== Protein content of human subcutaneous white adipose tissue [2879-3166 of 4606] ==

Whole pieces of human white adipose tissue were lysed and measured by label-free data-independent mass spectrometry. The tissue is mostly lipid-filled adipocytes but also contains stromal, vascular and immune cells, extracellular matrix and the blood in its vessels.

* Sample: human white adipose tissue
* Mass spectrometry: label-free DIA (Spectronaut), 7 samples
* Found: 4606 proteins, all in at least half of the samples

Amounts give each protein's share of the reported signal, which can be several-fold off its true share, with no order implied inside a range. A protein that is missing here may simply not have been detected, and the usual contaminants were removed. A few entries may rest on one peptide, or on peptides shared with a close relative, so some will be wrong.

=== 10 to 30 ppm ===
Gene,Protein
ABCC1,Multidrug resistance-associated protein 1
ABCC4,ATP-binding cassette sub-family C member 4
ABCD1,ATP-binding cassette sub-family D member 1
ACAP2,"Arf-GAP with coiled-coil, ANK repeat and PH domain-containing protein 2"
ACOT7,Cytosolic acyl coenzyme A thioester hydrolase
ACOX3,Peroxisomal acyl-coenzyme A oxidase 3
ACSF3,"Malonate--CoA ligase ACSF3, mitochondrial"
ADCY6,Adenylate cyclase type 6
ADD2,Beta-adducin
ADHFE1,"Hydroxyacid-oxoacid transhydrogenase, mitochondrial"
ADPGK,ADP-dependent glucokinase
ADRA2A,Alpha-2A adrenergic receptor
AFM,Afamin
AGL,Glycogen debranching enzyme
AHSA1,Activator of 90 kDa heat shock protein ATPase homolog 1
AKT1,RAC-alpha serine/threonine-protein kinase
ALDH18A1,Delta-1-pyrroline-5-carboxylate synthase
ALDH1L2,Mitochondrial 10-formyltetrahydrofolate dehydrogenase
ALDH3B1,Aldehyde dehydrogenase family 3 member B1
AMPD2,AMP deaminase 2
ANK2,"Isoform of Q01484, Ankyrin-2"
AP3D1,AP-3 complex subunit delta-1
ARHGEF10,Rho guanine nucleotide exchange factor 10
ARHGEF40,Rho guanine nucleotide exchange factor 40
ARPP19,cAMP-regulated phosphoprotein 19
ASMTL,Probable bifunctional dTTP/UTP pyrophosphatase/methyltransferase protein
ATP11B,Phospholipid-transporting ATPase IF
ATP6V1C1,V-type proton ATPase subunit C 1
ATP6V1H,V-type proton ATPase subunit H
ATPAF1,ATP synthase mitochondrial F1 complex assembly factor 1
AUP1,Lipid droplet-regulating VLDL assembly factor AUP1
BABAM1,BRISC and BRCA1-A complex member 1
BCAS3,BCAS3 microtubule associated cell migration factor
BLM,RecQ-like DNA helicase BLM
BLMH,Bleomycin hydrolase
BRK1,Protein BRICK1
C19orf12,Protein C19orf12
CACYBP,Calcyclin-binding protein
CALCOCO1,Calcium-binding and coiled-coil domain-containing protein 1
CARS2,"Probable cysteine--tRNA ligase, mitochondrial"
CASK,Peripheral plasma membrane protein CASK
CCDC22,Coiled-coil domain-containing protein 22
CCDC50,Coiled-coil domain-containing protein 50
CCDC6,Coiled-coil domain-containing protein 6
CCDC90B,"Coiled-coil domain-containing protein 90B, mitochondrial"
CD276,CD276 antigen
CD5L,CD5 antigen-like
CDC42EP1,Cdc42 effector protein 1
CHP1,Calcineurin B homologous protein 1
CIAO1,Probable cytosolic iron-sulfur protein assembly protein CIAO1
CISD2,CDGSH iron-sulfur domain-containing protein 2
CLCC1,Chloride channel CLIC-like protein 1
CLMN,Calmin
CLUH,"Isoform of O75153, Clustered mitochondria protein homolog"
COBLL1,Cordon-bleu protein-like 1
COG7,Conserved oligomeric Golgi complex subunit 7
COPS7B,COP9 signalosome complex subunit 7b
CORO2B,Coronin-2B
COX5A,"Cytochrome c oxidase subunit 5A, mitochondrial"
CPPED1,Serine/threonine-protein phosphatase CPPED1
CREB1,Cyclic AMP-responsive element-binding protein 1
CRIP1,Cysteine-rich protein 1
CRTAP,Cartilage-associated protein
CSNK1G3,Casein kinase I isoform gamma-3
CSNK2A2,Casein kinase II subunit alpha'
CSRP2,Cysteine and glycine-rich protein 2
CTPS1,CTP synthase 1
CUTC,Copper homeostasis protein cutC homolog
CYP20A1,Cytochrome P450 20A1
CYP2U1,Cytochrome P450 2U1
DAZAP1,DAZ-associated protein 1
DCTN5,Dynactin subunit 5
DDX19A,ATP-dependent RNA helicase DDX19A
DDX23,Probable ATP-dependent RNA helicase DDX23
DDX46,"Isoform of Q7L014, RNA helicase"
DECR2,"Peroxisomal 2,4-dienoyl-CoA reductase [(3E)-enoyl-CoA-producing]"
DENND4C,DENN domain-containing protein 4C
DLGAP4,Disks large-associated protein 4
DNAJB4,DnaJ homolog subfamily B member 4
DOCK5,Dedicator of cytokinesis protein 5
DOCK9,Dedicator of cytokinesis protein 9
DPP4,Dipeptidyl peptidase 4
DPYD,Dihydropyrimidine dehydrogenase [NADP(+)]
DRG1,Developmentally-regulated GTP-binding protein 1
ECE1,Endothelin-converting enzyme 1
ECPAS,Proteasome adapter and scaffold protein ECM29
EIF1,Eukaryotic translation initiation factor 1
EIF4A3,Eukaryotic initiation factor 4A-III
EMC3,ER membrane protein complex subunit 3
ENG,Endoglin
ENSG00000285330,Group XIIA secretory phospholipase A2
FAF1,FAS-associated factor 1
FAM98C,Protein FAM98C
FCSK,L-fucose kinase
FES,Tyrosine-protein kinase Fes/Fps
FLAD1,FAD synthase
FMNL1,Formin-like protein 1
FMNL3,Formin-like protein 3
FMO3,Flavin-containing monooxygenase 3
FSTL1,Follistatin-related protein 1
G3BP2,Ras GTPase-activating protein-binding protein 2
GBP2,Guanylate-binding protein 2
GDA,Guanine deaminase
GIGYF2,GRB10-interacting GYF protein 2
GMFB,Glia maturation factor beta
GNB4,Guanine nucleotide-binding protein subunit beta-4
GPN1,GPN-loop GTPase 1
GPX7,Glutathione peroxidase 7
GRB2,Growth factor receptor-bound protein 2
GSK3B,Glycogen synthase kinase-3 beta
HABP2,Factor VII-activating protease
HAT1,Histone acetyltransferase type B catalytic subunit
HCFC1,Host cell factor 1
HDHD5,Haloacid dehalogenase-like hydrolase domain-containing 5
HERC4,Probable E3 ubiquitin-protein ligase HERC4
HIKESHI,Protein Hikeshi
HMOX1,Heme oxygenase 1
HNRNPF,Heterogeneous nuclear ribonucleoprotein F
HRAS,GTPase HRas
HRC,Sarcoplasmic reticulum histidine-rich calcium-binding protein
IGBP1,Immunoglobulin-binding protein 1
IPO4,Importin-4
ITGAM,Integrin alpha-M
ITGAX,Integrin alpha-X
ITM2B,Integral membrane protein 2B
IWS1,Protein IWS1 homolog
JAGN1,Protein jagunal homolog 1
KGD4,Alpha-ketoglutarate dehydrogenase component 4
KIAA0408,Uncharacterized protein KIAA0408
KIF2A,Kinesin-like protein KIF2A
LACTB2,Endoribonuclease LACTB2
LAMA3,Laminin subunit alpha-3
LIMD1,LIM domain-containing protein 1
LMOD1,Leiomodin-1
LPGAT1,Acyl-CoA:lysophosphatidylglycerol acyltransferase 1
LTBP2,Latent-transforming growth factor beta-binding protein 2
MAN2C1,Alpha-mannosidase 2C1
MAPK14,Mitogen-activated protein kinase 14
MARS1,"Methionine--tRNA ligase, cytoplasmic"
MFN2,Mitofusin-2
MLYCD,"Malonyl-CoA decarboxylase, mitochondrial"
MOB2,MOB kinase activator 2
MPIG6B,Megakaryocyte and platelet inhibitory receptor G6b
MRPL11,Large ribosomal subunit protein uL11m
MRPL17,Large ribosomal subunit protein bL17m
MRPL44,Large ribosomal subunit protein mL44
MRPL49,Large ribosomal subunit protein mL49
MRPL53,Large ribosomal subunit protein mL53
MT-CYB,Cytochrome b
MTM1,Myotubularin
NAE1,NEDD8-activating enzyme E1 regulatory subunit
NAXE,NAD(P)H-hydrate epimerase
NCKIPSD,NCK-interacting protein with SH3 domain
NDUFA3,NADH dehydrogenase [ubiquinone] 1 alpha subcomplex subunit 3
NDUFAB1,"Acyl carrier protein, mitochondrial"
NDUFAF3,NADH dehydrogenase [ubiquinone] 1 alpha subcomplex assembly factor 3
NEMF,Ribosome quality control complex subunit NEMF
NFIC,Nuclear factor 1 C-type
NFKB1,Nuclear factor NF-kappa-B p105 subunit
NME2P1,Putative nucleoside diphosphate kinase
NOS2,"Nitric oxide synthase, inducible"
NOSTRIN,Nostrin
NPC1,NPC intracellular cholesterol transporter 1
NR3C1,Glucocorticoid receptor
NRP2,Neuropilin-2
NSDHL,"Sterol-4-alpha-carboxylate 3-dehydrogenase, decarboxylating"
NTPCR,Cancer-related nucleoside-triphosphatase
NUDT21,Cleavage and polyadenylation specificity factor subunit 5
NUP107,Nuclear pore complex protein Nup107
NUP153,Nuclear pore complex protein Nup153
NUP205,Nuclear pore complex protein Nup205
NUP98,Nuclear pore complex protein Nup98-Nup96
OCRL,Inositol polyphosphate 5-phosphatase OCRL
OS9,Protein OS-9
OSTF1,Osteoclast-stimulating factor 1
PAXBP1,PAX3- and PAX7-binding protein 1
PBLD,Phenazine biosynthesis-like domain-containing protein
PCDH1,Protocadherin-1
PDCD4,Programmed cell death protein 4
PDGFRB,Platelet-derived growth factor receptor beta
PDK1,"[Pyruvate dehydrogenase (acetyl-transferring)] kinase isozyme 1, mitochondrial"
PDK2,"[Pyruvate dehydrogenase (acetyl-transferring)] kinase isozyme 2, mitochondrial"
PDPR,"Pyruvate dehydrogenase phosphatase regulatory subunit, mitochondrial"
PHF5A,PHD finger-like domain-containing protein 5A
PHLDB2,Pleckstrin homology-like domain family B member 2
PIEZO1,Piezo-type mechanosensitive ion channel component 1
PIGT,GPI-anchor transamidase component PIGT
PKLR,Pyruvate kinase PKLR
PKN2,Serine/threonine-protein kinase N2
PLAC9,Placenta-specific protein 9
PLBD2,Putative phospholipase B-like 2
PLCG1,"1-phosphatidylinositol 4,5-bisphosphate phosphodiesterase gamma-1"
PLXNB1,Plexin-B1
POGLUT3,Protein O-glucosyltransferase 3
POLR1A,DNA-directed RNA polymerase I subunit RPA1
PPCS,Phosphopantothenate--cysteine ligase
PPM1B,Protein phosphatase 1B
PPP1R12C,Protein phosphatase 1 regulatory subunit 12C
PPP1R18,Phostensin
PRNP,Major prion protein
PRPF31,U4/U6 small nuclear ribonucleoprotein Prp31
PRXL2B,Prostamide/prostaglandin F synthase
PSAP,Prosaposin
PSMB1,Proteasome subunit beta type-1
PWP1,Periodic tryptophan protein 1 homolog
PYM1,Partner of Y14 and mago
QNG1,Queuosine 5'-phosphate N-glycosylase/hydrolase
RAB33B,Ras-related protein Rab-33B
RAB4B,Ras-related protein Rab-4B
RAD50,DNA repair protein RAD50
RANBP3,Ran-binding protein 3
RAP2C,Ras-related protein Rap-2c
RASA3,Ras GTPase-activating protein 3
RBM4,RNA-binding protein 4
RBPMS,RNA-binding protein with multiple splicing
RCC1,Regulator of chromosome condensation
RDH11,Retinol dehydrogenase 11
RDH13,Retinol dehydrogenase 13
RER1,Protein RER1
REXO2,"Oligoribonuclease, mitochondrial"
RHOB,Rho-related GTP-binding protein RhoB
RHOT2,Mitochondrial Rho GTPase 2
RINT1,RAD50-interacting protein 1
RO60,RNA-binding protein RO60
RPA1,Replication protein A 70 kDa DNA-binding subunit
RPE,Ribulose-phosphate 3-epimerase
RUFY3,Protein RUFY3
SCAMP3,Secretory carrier-associated membrane protein 3
SCO2,"Protein SCO2 homolog, mitochondrial"
SCYL1,N-terminal kinase-like protein
SELENOF,Selenoprotein F
SERPINE1,Plasminogen activator inhibitor 1
SFRP1,Secreted frizzled-related protein 1
SGSH,N-sulphoglucosamine sulphohydrolase
SGTA,Small glutamine-rich tetratricopeptide repeat-containing protein alpha
SHC1,SHC-transforming protein 1
SIRT2,NAD-dependent protein deacetylase sirtuin-2
SLC25A16,Solute carrier family 25 member 16
SLC2A3,"Solute carrier family 2, facilitated glucose transporter member 3"
SLC38A10,Solute carrier family 38 member 10
SMU1,WD40 repeat-containing protein SMU1
SNRNP70,U1 small nuclear ribonucleoprotein 70 kDa
SON,Protein SON
SPTLC1,Serine palmitoyltransferase 1
SQSTM1,Sequestosome-1
SRRT,Serrate RNA effector molecule homolog
SRSF10,Serine/arginine-rich splicing factor 10
SRSF4,Serine/arginine-rich splicing factor 4
STARD3NL,STARD3 N-terminal-like protein
STARD7,"StAR-related lipid transfer protein 7, mitochondrial"
STRN3,Striatin-3
STX2,Syntaxin-2
STX6,Syntaxin-6
SUMF1,Formylglycine-generating enzyme
SYNE2,Nesprin-2
SYNJ1,Synaptojanin-1
TACC1,Transforming acidic coiled-coil-containing protein 1
TAOK3,Serine/threonine-protein kinase TAO3
TAPBPL,Tapasin-related protein
TBC1D4,TBC1 domain family member 4
TCOF1,Treacle protein
TGFB1,Transforming growth factor beta-1 proprotein
TGOLN2,Trans-Golgi network integral membrane protein 2
TIMMDC1,"Complex I assembly factor TIMMDC1, mitochondrial"
TMEM120A,Transmembrane protein 120A
TMEM230,Transmembrane protein 230
TOM1L2,TOM1-like protein 2
TOR1A,Torsin-1A
TOR1AIP1,Torsin-1A-interacting protein 1
TP53I3,Quinone oxidoreductase PIG3
TRAPPC10,Trafficking protein particle complex subunit 10
TRMT10C,tRNA methyltransferase 10 homolog C
TRMT112,Multifunctional methyltransferase subunit TRM112-like protein
TSPAN6,Tetraspanin-6
TXNRD1,"Thioredoxin reductase 1, cytoplasmic"
UBE2O,(E3-independent) E2 ubiquitin-conjugating enzyme
UBXN6,UBX domain-containing protein 6
VAC14,Protein VAC14 homolog
VAMP7,Vesicle-associated membrane protein 7
VCAM1,Vascular cell adhesion protein 1
VPS26B,Vacuolar protein sorting-associated protein 26B
VTI1A,Vesicle transport through interaction with t-SNAREs homolog 1A
WAS,Actin nucleation-promoting factor WAS
WDR26,"Isoform of Q9H7D7, WD repeat-containing protein 26"
WWOX,WW domain-containing oxidoreductase
XPNPEP1,Xaa-Pro aminopeptidase 1
XPO4,Exportin-4
ZAP70,Tyrosine-protein kinase ZAP-70